**gltX – Glutamate--tRNA ligase, Escherichia coli**

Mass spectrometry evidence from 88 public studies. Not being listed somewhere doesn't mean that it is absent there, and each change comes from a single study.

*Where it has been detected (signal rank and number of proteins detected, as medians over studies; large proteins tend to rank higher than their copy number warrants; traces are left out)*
• cultured cells (Escherichia coli with Escherichia virus T7): no. 200 of 2700 (1 study)
• adhered cells: no. 130 of 1000 (1 study)
• cultured cells (Escherichia coli with Eggerthella lenta): no. 160 of 1300 (1 study)
• biofilm: no. 250 of 2100 (2 studies, 200 to 300)
• cultured cells: no. 230 of 1600 (72 studies, middle half 160 to 310)
• cultured cells (Escherichia coli with Piromyces finnis): no. 240 of 1600 (1 study)
• cultured cells (Escherichia coli with Escherichia phage hildybeyeler): no. 310 of 2400 (1 study)
• bdelloplasts (Escherichia coli with Bdellovibrio bacteriovorus): no. 240 of 670 (1 study)
• biofilm (Proteus mirabilis with Escherichia coli): no. 1800 of 5300 (1 study)
• biofilm (Proteus mirabilis with Escherichia coli with Enterococcus faecalis): no. 2000 of 5700 (1 study)
• SNU-C5 cells (Homo sapiens with Escherichia coli): no. 5300 of 9100 (1 study)

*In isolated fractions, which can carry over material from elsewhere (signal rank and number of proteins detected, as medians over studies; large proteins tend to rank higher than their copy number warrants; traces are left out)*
• cultured cells, 30S ribosomal particles: no. 97 of 1000 (1 study)
• cultured cells, 20S particles: no. 100 of 1100 (1 study)
• culture medium (Escherichia phage lambda with Escherichia coli): no. 160 of 1500 (1 study)
• cultured cells, cell surface: no. 120 of 700 (1 study)
• cultured cells, soluble fraction: no. 220 of 2100 (1 study)
• cultured cells, OOPS interphase: no. 180 of 1100 (1 study)
• cultured cells, 50S ribosomal subunits: no. 140 of 560 (1 study)
• cultured cells, 40S particles: no. 200 of 1000 (1 study)
• cultured cells, 50S ribosomal particles: no. 230 of 860 (1 study)
• cultured cells, Tris-soluble fraction: no. 250 of 830 (1 study)
• cultured cells, insoluble fraction: no. 420 of 1900 (3 studies, 270 to 560)
• cultured cells, inclusion bodies: no. 330 of 1100 (1 study)

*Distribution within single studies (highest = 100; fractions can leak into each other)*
• fractions of cultured cells: Tris-soluble fraction 100

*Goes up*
• tusA deletion vs wild type — Escherichia coli BW25113 cells grown anaerobically in LB with nitrate — 1.8× (n=3)
• mnmA deletion vs wild type — Escherichia coli BW25113 cells grown anaerobically in LB with nitrate — 1.6× (n=3)
• glucose plus casamino acids vs glucose only, wild type — Escherichia coli BW25113 cells grown in M9 minimal medium — 1.6× (n=3)
• glucose plus casamino acids vs glucose only, strain LY177 — Escherichia coli cells grown in M9 minimal medium — 1.5× (n=3)
• EPEC-1 infection (2 h) vs uninfected — human SNU-C5 colorectal cancer cells — 20× (n=2)
• EPEC-2 infection (2 h) vs uninfected — human SNU-C5 colorectal cancer cells — 16× (n=2)
• EPEC-1 TirAA infection (2 h) vs uninfected — human SNU-C5 colorectal cancer cells — 25× (n=2)

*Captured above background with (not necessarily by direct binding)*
• phosphohistidine analog probe pull-down vs methyl control probe pull-down — photoaffinity probe streptavidin pull-downs from Escherichia coli K-12 lysate — 3.3× (n=3)

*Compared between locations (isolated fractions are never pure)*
• Tris/Triton X-100-soluble fraction vs Tris-soluble fraction — Escherichia coli K-12 MG1655 cells grown in LB to early stationary phase — quantified only in Tris-soluble (n=3)
• outer membrane vesicles vs parent whole bacteria — Escherichia coli cultured cells — 16× lower (n=3)